**Danio rerio ap3b1a (AP-3 complex subunit beta)**

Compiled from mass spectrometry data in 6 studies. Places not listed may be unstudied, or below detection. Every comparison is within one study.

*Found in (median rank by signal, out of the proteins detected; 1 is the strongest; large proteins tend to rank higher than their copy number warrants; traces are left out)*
- gastrointestinal tract	#520 of 1700 (1 study)
- PAC2 cells	#1200 of 6400 (1 study)
- sperm	#1800 of 4700 (1 study)
- liver	#2500 of 5200 (1 study)
- larval trunk	#3000 of 5700 (1 study)
- larva	#3400 of 6000 (1 study)